## Pseudomonas aeruginosa PA14_39500 – DUF4354 family protein

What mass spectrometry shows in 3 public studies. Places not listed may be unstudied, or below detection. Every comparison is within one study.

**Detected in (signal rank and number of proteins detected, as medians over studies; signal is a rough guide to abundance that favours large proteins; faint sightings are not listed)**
cultured cells  rank 2800 of 4400 (1 study)

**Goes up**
Pseudomonas aeruginosa PA14 cells grown in metal-replete chemically defined medium; 10 µM calprotectin vs untreated: 2.1x (n=5)
Pseudomonas aeruginosa PA14 liquid cultures; 3 h vs 1 h of growth: 2.7x (n=4)